LOC123145464 (ATP synthase delta chain chloroplastic), Triticum aestivum

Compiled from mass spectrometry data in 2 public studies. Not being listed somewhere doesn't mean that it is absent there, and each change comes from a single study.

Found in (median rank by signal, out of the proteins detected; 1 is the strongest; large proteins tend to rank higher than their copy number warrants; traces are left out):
- leaf [rank 280 of 4100 (1 study)]

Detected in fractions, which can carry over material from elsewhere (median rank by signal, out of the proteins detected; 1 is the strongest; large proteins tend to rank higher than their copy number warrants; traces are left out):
- leaf, chloroplasts [rank 26 of 550 (1 study)]

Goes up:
- leaves of hydroponically grown wheat seedlings (cultivar Leningradskaya 6); drought (20% PEG-6000, 8 days) vs control: 1.5-fold (n=3)